GNAT1 (Guanine nucleotide-binding protein G(t) subunit alpha-1) in Homo sapiens

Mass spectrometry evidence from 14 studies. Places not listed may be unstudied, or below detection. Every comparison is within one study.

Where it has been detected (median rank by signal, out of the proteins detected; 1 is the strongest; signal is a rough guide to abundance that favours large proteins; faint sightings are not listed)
* retina  #76 of 4100 (2 studies, 66 to 87)
* Huh7 cells (Homo sapiens with Poliovirus)  #240 of 1800 (1 study)
* Huh7 cells (Homo sapiens with Dengue virus)  #250 of 1800 (1 study)
* Huh7 cells (Homo sapiens with Zika virus)  #310 of 1800 (1 study)
* blood serum  #370 of 1300 (1 study)
* vitreous humor  #250 of 550 (2 studies, 180 to 310)
* testis  #500 of 2000 (1 study)
* decidua  #500 of 1900 (1 study)
* neural retina  #330 of 810 (1 study)
* hCMEC/D3 cells  #1300 of 3200 (1 study)
* thoracic aorta  #2000 of 6800 (1 study)
* MO3.13 cells  #1100 of 1700 (1 study)

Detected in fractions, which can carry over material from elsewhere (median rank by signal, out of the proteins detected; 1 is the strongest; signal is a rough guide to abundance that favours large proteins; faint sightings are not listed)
* retina, extracellular vesicles  #50 of 1300 (1 study)
* retina, RIPA buffer extract  #160 of 4600 (1 study)
* retina, lysis buffer extract  #260 of 4400 (1 study)
* retinal pigment epithelium, mitochondria-enriched fraction  #340 of 4100 (1 study)
* hippocampus, RIPA buffer extract  #850 of 4200 (1 study)
* hippocampus, lysis buffer extract  #1200 of 4300 (1 study)

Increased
* formalin-fixed paraffin-embedded testis biopsies from men with azoospermia; Sertoli cell only syndrome vs obstructive azoospermia with normal spermatogenesis: 2.3x (n=9)